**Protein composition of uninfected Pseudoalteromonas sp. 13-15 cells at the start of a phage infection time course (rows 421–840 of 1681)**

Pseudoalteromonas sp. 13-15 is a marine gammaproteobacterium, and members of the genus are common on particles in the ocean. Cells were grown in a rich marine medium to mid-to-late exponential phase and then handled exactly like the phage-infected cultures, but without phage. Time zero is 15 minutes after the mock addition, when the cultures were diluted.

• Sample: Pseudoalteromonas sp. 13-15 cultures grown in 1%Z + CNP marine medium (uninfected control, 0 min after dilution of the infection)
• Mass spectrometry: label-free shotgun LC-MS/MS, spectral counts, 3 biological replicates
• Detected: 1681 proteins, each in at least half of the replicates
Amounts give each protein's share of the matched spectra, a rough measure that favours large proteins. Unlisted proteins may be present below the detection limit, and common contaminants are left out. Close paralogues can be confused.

421. S9 family peptidase (ATS72_16565) — 520 ppm
422. multidrug transporter (ATS72_02010) — 520 ppm
423. hypothetical protein (ATS72_14540) — 520 ppm
424. ribonuclease R (ATS72_14360) — 520 ppm
425. multidrug transporter (ATS72_18610) — 510 ppm
426. transcription termination/antitermination protein NusG (ATS72_10160) — 510 ppm
427. protease SohB (ATS72_04565) — 510 ppm
428. bifunctional demethylmenaquinone methyltransferase/2-methoxy-6-polyprenyl-1,4-benzoquinol methylase (ATS72_11955) — 510 ppm
429. type II secretion system protein GspC (ATS72_12695) — 510 ppm
430. cell division protein FtsA (ATS72_14240) — 510 ppm
431. hypothetical protein (ATS72_04310) — 500 ppm
432. 50S ribosomal protein L28 (ATS72_09335) — 500 ppm
433. integration host factor subunit alpha (ATS72_05775) — 500 ppm
434. catalase/peroxidase HPI (ATS72_16960) — 500 ppm
435. protein TonB (ATS72_16320) — 500 ppm
436. 3-octaprenyl-4-hydroxybenzoate decarboxylase (ATS72_10860) — 500 ppm
437. hypothetical protein (ATS72_06740) — 500 ppm
438. heme biosynthesis protein (ATS72_10880) — 500 ppm
439. 30S ribosomal protein S19 (ATS72_10625) — 490 ppm
440. malate dehydrogenase (ATS72_13170) — 490 ppm
441. adenylate kinase (ATS72_02300) — 490 ppm
442. bifunctional aspartate kinase/homoserine dehydrogenase I (ATS72_08185) — 490 ppm
443. type II secretion system protein GspL (ATS72_12740) — 490 ppm
444. UDP-glucose 6-dehydrogenase (ATS72_13655) — 490 ppm
445. thiol reductase thioredoxin (ATS72_10805) — 490 ppm
446. glycine--tRNA ligase subunit beta (ATS72_11515) — 490 ppm
447. coniferyl aldehyde dehydrogenase (ATS72_18785) — 490 ppm
448. multidrug efflux RND transporter permease subunit (ATS72_15570) — 490 ppm
449. alkaline phosphatase (ATS72_16200) — 480 ppm
450. ABC-F family ATPase (ATS72_03735) — 480 ppm
451. co-chaperone GroES (ATS72_10080) — 480 ppm
452. hypothetical protein (ATS72_17245) — 480 ppm
453. response regulator (ATS72_14320) — 480 ppm
454. cell division protein ZipA (ATS72_01365) — 480 ppm
455. FAD:protein FMN transferase ApbE (ATS72_07530) — 480 ppm
456. Tol-Pal system subunit TolQ (ATS72_05655) — 470 ppm
457. 30S ribosomal protein S16 (ATS72_00615) — 470 ppm
458. hypothetical protein (ATS72_05220) — 470 ppm
459. cell division protein FtsZ (ATS72_14245) — 470 ppm
460. ABC transporter permease (ATS72_05675) — 470 ppm
461. isoleucine--tRNA ligase (ATS72_00495) — 470 ppm
462. aspartate aminotransferase family protein (ATS72_10285) — 470 ppm
463. dihydroxy-acid dehydratase (ATS72_12955) — 460 ppm
464. transcriptional regulator (ATS72_07600) — 460 ppm
465. LPS export ABC transporter ATP-binding protein (ATS72_13980) — 460 ppm
466. S9 family peptidase (ATS72_08225) — 460 ppm
467. phosphoribosylamine--glycine ligase (ATS72_09645) — 460 ppm
468. peptidase S9 family protein (ATS72_16840) — 460 ppm
469. aromatic amino acid aminotransferase (ATS72_00670) — 460 ppm
470. phosphate regulon sensor histidine kinase PhoR (ATS72_14780) — 460 ppm
471. glutamine--tRNA ligase (ATS72_03405) — 450 ppm
472. pilus assembly protein PilP (ATS72_13205) — 450 ppm
473. DNA-binding response regulator (ATS72_04865) — 450 ppm
474. UMP kinase (ATS72_06505) — 450 ppm
475. acriflavine resistance protein B (ATS72_08585) — 450 ppm
476. hypothetical protein (ATS72_04665) — 450 ppm
477. pilus assembly protein PilW (ATS72_00530) — 450 ppm
478. hypothetical protein (ATS72_13650) — 450 ppm
479. ATS72_10020 — 440 ppm
480. Sec-independent protein translocase TatA (ATS72_11940) — 440 ppm
481. fumarylacetoacetase (ATS72_07165) — 440 ppm
482. 30S ribosomal protein S12 (ATS72_10125) — 440 ppm
483. keto-deoxy-phosphogluconate aldolase (ATS72_04470) — 440 ppm
484. glucose-6-phosphate isomerase (ATS72_01995) — 440 ppm
485. GNAT family N-acetyltransferase (ATS72_00450) — 440 ppm
486. 30S ribosomal protein S18 (ATS72_08535) — 430 ppm
487. hypothetical protein (ATS72_14055) — 430 ppm
488. hypothetical protein (ATS72_12765) — 430 ppm
489. hypothetical protein (ATS72_00210) — 430 ppm
490. hypothetical protein (ATS72_12555) — 430 ppm
491. hypothetical protein (ATS72_10175) — 430 ppm
492. DNA mismatch repair protein MutS (ATS72_15265) — 430 ppm
493. multidrug ABC transporter ATP-binding protein (ATS72_03095) — 430 ppm
494. ATP-dependent Clp protease proteolytic subunit (ATS72_06635) — 430 ppm
495. hypothetical protein (ATS72_16950) — 430 ppm
496. signal recognition particle protein (ATS72_00610) — 430 ppm
497. ribosome biogenesis GTPase Der (ATS72_15075) — 430 ppm
498. phosphohydrolase (ATS72_13430) — 420 ppm
499. endo-1,4-D-glucanase (ATS72_07140) — 420 ppm
500. D-alanyl-D-alanine carboxypeptidase (ATS72_01040) — 420 ppm
501. endoglucanase (ATS72_07110) — 420 ppm
502. biopolymer transporter ExbB (ATS72_16310) — 420 ppm
503. methionine--tRNA ligase (ATS72_04710) — 420 ppm
504. aspartate-semialdehyde dehydrogenase (ATS72_06745) — 420 ppm
505. hypothetical protein (ATS72_05760) — 420 ppm
506. protein acetyltransferase (ATS72_09165) — 410 ppm
507. sodium-independent anion transporter (ATS72_04270) — 410 ppm
508. hypothetical protein (ATS72_03260) — 410 ppm
509. flagellar basal body-associated protein FliL (ATS72_00330) — 410 ppm
510. sodium:alanine symporter (ATS72_05755) — 410 ppm
511. lipase (ATS72_04570) — 410 ppm
512. peptidase (ATS72_12190) — 410 ppm
513. peptidase M14 (ATS72_12330) — 410 ppm
514. hypothetical protein (ATS72_11165) — 410 ppm
515. citrate synthase/methylcitrate synthase (ATS72_02590) — 400 ppm
516. acyl-[acyl-carrier-protein]--UDP-N- acetylglucosamine O-acyltransferase (ATS72_06455) — 400 ppm
517. hypothetical protein (ATS72_07995) — 400 ppm
518. cytochrome c5 family protein (ATS72_13000) — 400 ppm
519. septum site-determining protein MinD (ATS72_16225) — 400 ppm
520. hypothetical protein (ATS72_14850) — 400 ppm
521. preprotein translocase subunit SecB (ATS72_09530) — 400 ppm
522. aspartate aminotransferase family protein (ATS72_07630) — 400 ppm
523. tyrosine--tRNA ligase (ATS72_08690) — 400 ppm
524. valine--tRNA ligase (ATS72_08450) — 400 ppm
525. efflux transporter periplasmic adaptor subunit (ATS72_12540) — 390 ppm
526. asparagine synthase B (ATS72_04065) — 390 ppm
527. outer membrane lipid asymmetry maintenance protein MlaD (ATS72_14020) — 390 ppm
528. phage shock protein PspA (ATS72_06575) — 390 ppm
529. glycine C-acetyltransferase (ATS72_07965) — 390 ppm
530. 3-oxoacyl-[acyl-carrier-protein] reductase (ATS72_05285) — 390 ppm
531. two-component system sensor histidine kinase/response regulator (ATS72_11755) — 380 ppm
532. prepilin-type N-terminal cleavage/methylation domain-containing protein (ATS72_09460) — 380 ppm
533. sensor histidine kinase (ATS72_09505) — 380 ppm
534. biopolymer transporter ExbB (ATS72_02210) — 380 ppm
535. glyoxalase (ATS72_16610) — 380 ppm
536. transcriptional regulator (ATS72_16515) — 380 ppm
537. DNA-binding response regulator (ATS72_14775) — 380 ppm
538. UDP-N-acetylglucosamine 2-epimerase (non-hydrolyzing) (ATS72_13545) — 380 ppm
539. protein PelC (ATS72_15350) — 370 ppm
540. cellulose-binding protein (ATS72_11130) — 370 ppm
541. alpha-amylase (ATS72_04515) — 370 ppm
542. 30S ribosomal protein S15 (ATS72_00960) — 370 ppm
543. electron transfer flavoprotein-ubiquinone oxidoreductase (ATS72_03520) — 370 ppm
544. lipid-A-disaccharide synthase (ATS72_06420) — 370 ppm
545. manganese-dependent inorganic pyrophosphatase (ATS72_09310) — 370 ppm
546. hypothetical protein (ATS72_13620) — 370 ppm
547. hypothetical protein (ATS72_16260) — 370 ppm
548. metal-dependent phosphohydrolase (ATS72_01265) — 360 ppm
549. 3,4-dihydroxy-2-butanone-4-phosphate synthase (ATS72_08150) — 360 ppm
550. chemotaxis protein (ATS72_08230) — 360 ppm
551. beta-glucosidase (ATS72_04965) — 360 ppm
552. cyclic diguanylate phosphodiesterase (ATS72_17710) — 360 ppm
553. hypothetical protein (ATS72_11725) — 360 ppm
554. GGDEF domain-containing protein (ATS72_08125) — 360 ppm
555. ribosome biogenesis GTPase Der (ATS72_17405) — 360 ppm
556. F0F1 ATP synthase subunit delta (ATS72_11410) — 360 ppm
557. hypothetical protein (ATS72_02400) — 360 ppm
558. ubiquinone biosynthesis regulatory protein kinase UbiB (ATS72_11945) — 360 ppm
559. peptidase (ATS72_02425) — 360 ppm
560. LPS O-antigen length regulator (ATS72_13485) — 360 ppm
561. ribosomal protein S12 methylthiotransferase (ATS72_11010) — 360 ppm
562. hypothetical protein (ATS72_05770) — 360 ppm
563. 2,3,4,5-tetrahydropyridine-2,6-dicarboxylate N-succinyltransferase (ATS72_06530) — 360 ppm
564. ATP-dependent RNA helicase SrmB (ATS72_08885) — 360 ppm
565. 50S ribosomal protein L27 (ATS72_09375) — 350 ppm
566. acetyl-CoA carboxylase biotin carboxyl carrier protein subunit (ATS72_10055) — 350 ppm
567. hypothetical protein (ATS72_16745) — 350 ppm
568. type II secretion system protein GspG (ATS72_12715) — 350 ppm
569. glycerol-3-phosphate 1-O-acyltransferase (ATS72_10655) — 350 ppm
570. peptidase (ATS72_13745) — 350 ppm
571. two-component sensor histidine kinase (ATS72_08655) — 350 ppm
572. acetyl-CoA C-acyltransferase FadA (ATS72_11535) — 350 ppm
573. nucleoid-associated protein YejK (ATS72_05330) — 350 ppm
574. ligand-gated channel protein (ATS72_04200) — 350 ppm
575. 3-deoxy-7-phosphoheptulonate synthase (ATS72_16495) — 350 ppm
576. purine-nucleoside phosphorylase (ATS72_16935) — 350 ppm
577. hypothetical protein (ATS72_13615) — 350 ppm
578. oligopeptidase A (ATS72_13370) — 350 ppm
579. leucine--tRNA ligase (ATS72_01085) — 350 ppm
580. S9 family peptidase (ATS72_07385) — 350 ppm
581. hybrid sensor histidine kinase/response regulator (ATS72_09225) — 340 ppm
582. magnesium transporter (ATS72_07685) — 340 ppm
583. alpha-ketoacid dehydrogenase subunit beta (ATS72_03455) — 340 ppm
584. peptidase S9 (ATS72_04500) — 340 ppm
585. succinate dehydrogenase, hydrophobic membrane anchor protein (ATS72_03365) — 340 ppm
586. hypothetical protein (ATS72_00040) — 340 ppm
587. peptidylprolyl isomerase (ATS72_06680) — 340 ppm
588. NAD(P)(+) transhydrogenase (ATS72_12115) — 340 ppm
589. two-component system response regulator (ATS72_09980) — 340 ppm
590. glutamate--cysteine ligase (ATS72_00590) — 340 ppm
591. beta-ketoacyl-[acyl-carrier-protein] synthase II (ATS72_05275) — 340 ppm
592. integration host factor subunit beta (ATS72_04130) — 330 ppm
593. 50S ribosomal protein L33 (ATS72_09330) — 330 ppm
594. hypothetical protein (ATS72_15745) — 330 ppm
595. transcriptional regulator (ATS72_17430) — 330 ppm
596. YajQ family cyclic di-GMP-binding protein (ATS72_07755) — 330 ppm
597. transcriptional regulator PdhR (ATS72_09440) — 330 ppm
598. acyltransferase (ATS72_09195) — 330 ppm
599. hypothetical protein (ATS72_00745) — 330 ppm
600. hypothetical protein (ATS72_17455) — 330 ppm
601. transcriptional regulator (ATS72_00560) — 330 ppm
602. GGDEF domain-containing protein (ATS72_17990) — 330 ppm
603. ATP-dependent RNA helicase (ATS72_10825) — 330 ppm
604. GNAT family N-acetyltransferase (ATS72_10455) — 330 ppm
605. hypothetical protein (ATS72_05995) — 330 ppm
606. cyclic nucleotide-binding protein (ATS72_04080) — 320 ppm
607. ribonuclease E/G (ATS72_13340) — 320 ppm
608. arginine decarboxylase (ATS72_01330) — 320 ppm
609. hypothetical protein (ATS72_05895) — 320 ppm
610. 4-hydroxyphenylpyruvate dioxygenase (ATS72_07160) — 320 ppm
611. phosphate ABC transporter substrate-binding protein (ATS72_17250) — 320 ppm
612. hypothetical protein (ATS72_07585) — 320 ppm
613. fructose-1,6-bisphosphate aldolase (ATS72_14770) — 320 ppm
614. sodium:proton exchanger (ATS72_09995) — 320 ppm
615. peptidase M61 (ATS72_16090) — 320 ppm
616. chemotaxis protein (ATS72_00585) — 320 ppm
617. NADH:ubiquinone reductase (Na(+)-transporting) subunit B (ATS72_07555) — 320 ppm
618. phosphomannomutase (ATS72_13635) — 320 ppm
619. hypothetical protein (ATS72_11875) — 310 ppm
620. UTP--glucose-1-phosphate uridylyltransferase (ATS72_00020) — 310 ppm
621. chemotaxis protein (ATS72_14515) — 310 ppm
622. carbon starvation protein CstA (ATS72_17850) — 310 ppm
623. cold-shock protein (ATS72_02190) — 310 ppm
624. ABC transporter permease (ATS72_04330) — 310 ppm
625. RNA polymerase sigma factor RpoS (ATS72_15260) — 310 ppm
626. phosphoribosylformylglycinamidine cyclo-ligase (ATS72_06010) — 310 ppm
627. IMP dehydrogenase (ATS72_00765) — 310 ppm
628. hypothetical protein (ATS72_14545) — 310 ppm
629. peptidoglycan glycosyltransferase FtsI (ATS72_14190) — 310 ppm
630. peroxide stress protein YaaA (ATS72_08900) — 310 ppm
631. isovaleryl-CoA dehydrogenase (ATS72_04010) — 310 ppm
632. two-component sensor histidine kinase (ATS72_01705) — 310 ppm
633. phospholipid ABC transporter ATP-binding protein MlaF (ATS72_14010) — 300 ppm
634. phosphoribosylaminoimidazolesuccinocarboxamide synthase (ATS72_13690) — 300 ppm
635. twitching motility protein PilT (ATS72_09115) — 300 ppm
636. SIMPL domain-containing protein (ATS72_09160) — 300 ppm
637. glutaconyl-CoA decarboxylase subunit beta (ATS72_08705) — 300 ppm
638. type II secretion system protein GspJ (ATS72_12730) — 300 ppm
639. chemotaxis protein CheW (ATS72_00430) — 300 ppm
640. hypothetical protein (ATS72_11235) — 300 ppm
641. prepilin-type N-terminal cleavage/methylation domain-containing protein (ATS72_00545) — 300 ppm
642. peptidase (ATS72_01345) — 300 ppm
643. DUF480 domain-containing protein (ATS72_11020) — 300 ppm
644. glycine cleavage system protein T (ATS72_14385) — 300 ppm
645. GntR family transcriptional regulator (ATS72_10355) — 300 ppm
646. general secretion pathway protein GspN (ATS72_12750) — 300 ppm
647. SAM-dependent methyltransferase (ATS72_00245) — 300 ppm
648. LPS biosynthesis protein (ATS72_09265) — 300 ppm
649. rhomboid family intramembrane serine protease (ATS72_17680) — 300 ppm
650. ribosome biogenesis GTPase YlqF (ATS72_11880) — 300 ppm
651. cytochrome c oxidase accessory protein CcoG (ATS72_12770) — 300 ppm
652. sulfate adenylyltransferase small subunit (ATS72_10190) — 290 ppm
653. SPOR domain-containing protein (ATS72_00025) — 290 ppm
654. 9-hexadecenoic acid cis-trans isomerase (ATS72_12930) — 290 ppm
655. histidine kinase (ATS72_06690) — 290 ppm
656. hypothetical protein (ATS72_09690) — 290 ppm
657. general secretion pathway protein GspM (ATS72_12745) — 290 ppm
658. acyl carrier protein (ATS72_05280) — 290 ppm
659. chorismate synthase (ATS72_00850) — 290 ppm
660. chromosome partitioning protein ParB (ATS72_11435) — 290 ppm
661. bifunctional GTP diphosphokinase/guanosine-3',5'-bis(diphosphate) 3'-diphosphatase (ATS72_12870) — 290 ppm
662. translation initiation factor IF-1 (ATS72_02975) — 290 ppm
663. efflux transporter periplasmic adaptor subunit (ATS72_02495) — 290 ppm
664. 23S rRNA (guanine(2445)-N(2))/(guanine(2069)-N(7))- methyltransferase (ATS72_03285) — 290 ppm
665. RNA helicase (ATS72_15735) — 290 ppm
666. adhesin (ATS72_14650) — 290 ppm
667. hypothetical protein (ATS72_15805) — 290 ppm
668. methylisocitrate lyase (ATS72_02585) — 280 ppm
669. PilZ domain-containing protein (ATS72_05405) — 280 ppm
670. ABC transporter ATP-binding protein (ATS72_12440) — 280 ppm
671. hypothetical protein (ATS72_14520) — 280 ppm
672. carboxylate--amine ligase (ATS72_04400) — 280 ppm
673. phosphate ABC transporter substrate-binding protein (ATS72_06765) — 280 ppm
674. thioredoxin-disulfide reductase (ATS72_02990) — 280 ppm
675. 30S ribosomal protein S20 (ATS72_00480) — 280 ppm
676. sigma-54-dependent Fis family transcriptional regulator (ATS72_08285) — 280 ppm
677. metal ABC transporter ATP-binding protein (ATS72_15445) — 280 ppm
678. cell envelope protein SmpA (ATS72_06930) — 280 ppm
679. TIGR03503 family protein (ATS72_06080) — 280 ppm
680. histidine kinase (ATS72_08205) — 280 ppm
681. inositol monophosphatase (ATS72_09740) — 280 ppm
682. diguanylate phosphodiesterase (ATS72_06695) — 270 ppm
683. dicarboxylate/amino acid:cation symporter (ATS72_04560) — 270 ppm
684. DNA topoisomerase IV subunit B (ATS72_09035) — 270 ppm
685. glutathione-disulfide reductase (ATS72_13365) — 270 ppm
686. malonyl CoA-acyl carrier protein transacylase (ATS72_05290) — 270 ppm
687. ATP-dependent RNA helicase RhlE (ATS72_05950) — 270 ppm
688. succinylglutamate-semialdehyde dehydrogenase (ATS72_10275) — 270 ppm
689. DUF445 domain-containing protein (ATS72_02930) — 270 ppm
690. phosphatidylserine synthase (ATS72_02995) — 270 ppm
691. molecular chaperone (ATS72_06470) — 270 ppm
692. chemotaxis protein (ATS72_05515) — 270 ppm
693. adenylosuccinate synthase (ATS72_10005) — 270 ppm
694. EAL domain-containing protein (ATS72_07030) — 260 ppm
695. ATS72_09370 — 260 ppm
696. 23S rRNA pseudouridine(955/2504/2580) synthase (ATS72_05320) — 260 ppm
697. lipoprotein ABC transporter ATP-binding protein LolD (ATS72_04335) — 260 ppm
698. tRNA (N6-isopentenyl adenosine(37)-C2)-methylthiotransferase MiaB (ATS72_01155) — 260 ppm
699. orotate phosphoribosyltransferase (ATS72_12895) — 260 ppm
700. hypothetical protein (ATS72_11705) — 260 ppm
701. adenine DNA methylase (ATS72_04660) — 260 ppm
702. flagellar biosynthesis protein FlgP (ATS72_00090) — 260 ppm
703. 23S rRNA methyltransferase (ATS72_02035) — 260 ppm
704. pilus assembly protein PilP (ATS72_13210) — 260 ppm
705. zinc metalloprotease HtpX (ATS72_03595) — 260 ppm
706. acetyl-coenzyme A synthetase (ATS72_15290) — 260 ppm
707. chemotaxis protein (ATS72_14330) — 260 ppm
708. two-component system sensor histidine kinase/response regulator (ATS72_11015) — 260 ppm
709. hypothetical protein (ATS72_18725) — 260 ppm
710. SCO family protein (ATS72_12265) — 260 ppm
711. BON domain-containing protein (ATS72_14100) — 260 ppm
712. chromosome partitioning protein ParA (ATS72_16510) — 260 ppm
713. UDP-glucose 4-epimerase (ATS72_13535) — 260 ppm
714. lipoprotein NlpI (ATS72_00970) — 260 ppm
715. arginine--tRNA ligase (ATS72_15105) — 260 ppm
716. type IV pili twitching motility protein PilT (ATS72_09110) — 260 ppm
717. cysteine synthase A (ATS72_05890) — 260 ppm
718. type I methionyl aminopeptidase (ATS72_06520) — 250 ppm
719. branched-chain amino acid aminotransferase (ATS72_05015) — 250 ppm
720. cell division topological specificity factor MinE (ATS72_16220) — 250 ppm
721. hypothetical protein (ATS72_01950) — 250 ppm
722. triose-phosphate isomerase (ATS72_06785) — 250 ppm
723. two-component system response regulator (ATS72_17115) — 250 ppm
724. 16S rRNA (cytosine(1402)-N(4))-methyltransferase (ATS72_14180) — 250 ppm
725. pilus assembly protein (ATS72_00555) — 250 ppm
726. ATP-binding protein (ATS72_04870) — 250 ppm
727. peptide deformylase (ATS72_11600) — 250 ppm
728. TonB-dependent receptor (ATS72_05095) — 250 ppm
729. hypothetical protein (ATS72_08955) — 250 ppm
730. ligand-gated channel protein (ATS72_08355) — 250 ppm
731. DNA starvation/stationary phase protection protein (ATS72_11830) — 250 ppm
732. hybrid sensor histidine kinase/response regulator (ATS72_14315) — 250 ppm
733. histidine--tRNA ligase (ATS72_17420) — 250 ppm
734. NADPH-dependent 2,4-dienoyl-CoA reductase (ATS72_04235) — 250 ppm
735. hypothetical protein (ATS72_08730) — 250 ppm
736. undecaprenyldiphospho-muramoylpentapeptide beta-N-acetylglucosaminyltransferase (ATS72_14220) — 240 ppm
737. ligand-gated channel protein (ATS72_17545) — 240 ppm
738. ABC transporter ATP-binding protein (ATS72_03550) — 240 ppm
739. peptidase (ATS72_03865) — 240 ppm
740. hypothetical protein (ATS72_13040) — 240 ppm
741. glycosyltransferase (ATS72_13130) — 240 ppm
742. aspartate carbamoyltransferase (ATS72_07625) — 240 ppm
743. methionine adenosyltransferase (ATS72_15165) — 240 ppm
744. GGDEF domain-containing protein (ATS72_16290) — 240 ppm
745. iron ABC transporter substrate-binding protein (ATS72_09415) — 240 ppm
746. FAD-dependent oxidoreductase (ATS72_16010) — 240 ppm
747. 1,4-alpha-glucan branching enzyme (ATS72_15855) — 240 ppm
748. DUF1449 domain-containing protein (ATS72_07355) — 230 ppm
749. flagellar biosynthesis protein FlgO (ATS72_00045) — 230 ppm
750. bifunctional heptose 7-phosphate kinase/heptose 1-phosphate adenyltransferase (ATS72_08000) — 230 ppm
751. acyltransferase (ATS72_12415) — 230 ppm
752. RIP metalloprotease RseP (ATS72_06480) — 230 ppm
753. type IV pilus biogenesis/stability protein PilW (ATS72_17435) — 230 ppm
754. beta-ketoacyl synthase (ATS72_04375) — 230 ppm
755. exopolyphosphatase (ATS72_09835) — 230 ppm
756. UDP-2,3-diacylglucosamine hydrolase (ATS72_03495) — 230 ppm
757. ribose 5-phosphate isomerase A (ATS72_15150) — 230 ppm
758. hypothetical protein (ATS72_10100) — 230 ppm
759. ATP phosphoribosyltransferase (ATS72_16165) — 230 ppm
760. glutamate decarboxylase (ATS72_07850) — 230 ppm
761. flagellar basal body-associated protein FliL (ATS72_07945) — 230 ppm
762. glycosyl hydrolase family 16 (ATS72_17935) — 230 ppm
763. lytic transglycosylase (ATS72_11545) — 230 ppm
764. aminobenzoyl-glutamate transporter (ATS72_00890) — 230 ppm
765. multidrug transporter AcrB (ATS72_04085) — 230 ppm
766. transporter (ATS72_12425) — 220 ppm
767. glutathione peroxidase (ATS72_00075) — 220 ppm
768. protein prenylyltransferase domain-containing protein (ATS72_18790) — 220 ppm
769. 50S ribosomal protein L31 (ATS72_13165) — 220 ppm
770. chemotaxis response regulator protein-glutamate methylesterase (ATS72_00405) — 220 ppm
771. hypothetical protein (ATS72_01875) — 220 ppm
772. bifunctional chorismate mutase/prephenate dehydratase (ATS72_00640) — 220 ppm
773. DNA polymerase V (ATS72_16525) — 220 ppm
774. GGDEF domain-containing protein (ATS72_17535) — 220 ppm
775. bifunctional 3-demethylubiquinone 3-O-methyltransferase/2-octaprenyl-6-hydroxy phenol methylase (ATS72_04160) — 220 ppm
776. hypothetical protein (ATS72_09360) — 220 ppm
777. translocation/assembly module TamB (ATS72_06170) — 220 ppm
778. LysR family transcriptional regulator (ATS72_05355) — 220 ppm
779. electron transfer flavoprotein subunit beta (ATS72_03525) — 220 ppm
780. RNA polymerase-binding ATPase (ATS72_09235) — 220 ppm
781. beta-hydroxydecanoyl-ACP dehydratase (ATS72_03875) — 220 ppm
782. leucyl aminopeptidase (ATS72_18495) — 220 ppm
783. glycogen synthase (ATS72_15875) — 220 ppm
784. penicillin-binding protein 2 (ATS72_01055) — 220 ppm
785. hypothetical protein (ATS72_17715) — 220 ppm
786. glutamine--fructose-6-phosphate transaminase (isomerizing) (ATS72_11340) — 220 ppm
787. 4a-hydroxytetrahydrobiopterin dehydratase (ATS72_06540) — 220 ppm
788. hypothetical protein (ATS72_03565) — 220 ppm
789. ATP-binding protein (ATS72_17010) — 210 ppm
790. carbon storage regulator (ATS72_08735) — 210 ppm
791. hypothetical protein (ATS72_17685) — 210 ppm
792. protein-disulfide reductase DsbD (ATS72_10065) — 210 ppm
793. mechanosensitive ion channel protein MscS (ATS72_13360) — 210 ppm
794. hypothetical protein (ATS72_05435) — 210 ppm
795. hypothetical protein (ATS72_13770) — 210 ppm
796. hypothetical protein (ATS72_18700) — 210 ppm
797. repressor LexA (ATS72_12215) — 210 ppm
798. hypothetical protein (ATS72_14595) — 210 ppm
799. two-component system sensor histidine kinase/response regulator (ATS72_02055) — 210 ppm
800. YicC family protein (ATS72_12885) — 210 ppm
801. flagellar motor protein MotB (ATS72_08095) — 210 ppm
802. ADP-heptose--LPS heptosyltransferase I (ATS72_07975) — 200 ppm
803. RNA polymerase-binding protein DksA (ATS72_14820) — 200 ppm
804. hypothetical protein (ATS72_01080) — 200 ppm
805. ribosomal subunit interface protein (ATS72_15180) — 200 ppm
806. phage tail protein (ATS72_16055) — 200 ppm
807. shikimate kinase (ATS72_13220) — 200 ppm
808. tRNA (guanosine(46)-N7)-methyltransferase TrmB (ATS72_08645) — 200 ppm
809. inorganic triphosphatase (ATS72_07670) — 200 ppm
810. cytochrome C biogenesis protein CcmH (ATS72_07045) — 200 ppm
811. transcription-repair coupling factor (ATS72_05420) — 200 ppm
812. diguanylate cyclase (ATS72_05575) — 200 ppm
813. metal ABC transporter permease (ATS72_04445) — 200 ppm
814. cytochrome c biogenesis protein CcmE (ATS72_07060) — 200 ppm
815. single-stranded DNA-binding protein (ATS72_13295) — 200 ppm
816. cytochrome d terminal oxidase subunit 1 (ATS72_06425) — 200 ppm
817. exopolyphosphatase (ATS72_00065) — 200 ppm
818. efflux transporter periplasmic adaptor subunit (ATS72_08590) — 200 ppm
819. BAX inhibitor protein (ATS72_03195) — 200 ppm
820. ribosomal large subunit pseudouridine synthase B (ATS72_04580) — 200 ppm
821. F exclusion suppressor (ATS72_10075) — 200 ppm
822. 23S rRNA (guanosine(2251)-2'-O)-methyltransferase (ATS72_14365) — 200 ppm
823. oxaloacetate decarboxylase (ATS72_08715) — 200 ppm
824. hypothetical protein (ATS72_11150) — 200 ppm
825. diguanylate cyclase (ATS72_16855) — 200 ppm
826. peptide chain release factor 1 (ATS72_01255) — 190 ppm
827. aspartate aminotransferase family protein (ATS72_15825) — 190 ppm
828. hypothetical protein (ATS72_11695) — 190 ppm
829. DNA repair protein (ATS72_07345) — 190 ppm
830. succinate dehydrogenase, cytochrome b556 subunit (ATS72_03360) — 190 ppm
831. response regulator (ATS72_01390) — 190 ppm
832. protein phosphatase (ATS72_00395) — 190 ppm
833. glutaredoxin family protein (ATS72_01660) — 190 ppm
834. cytidylate kinase (ATS72_04140) — 190 ppm
835. LPS export ABC transporter permease LptG (ATS72_08430) — 190 ppm
836. transcriptional regulator CysB (ATS72_02110) — 190 ppm
837. glutathione peroxidase (ATS72_05170) — 190 ppm
838. anti-sigma E factor (ATS72_15450) — 190 ppm
839. phosphoenolpyruvate synthase regulatory protein (ATS72_16490) — 190 ppm
840. hypothetical protein (ATS72_00035) — 190 ppm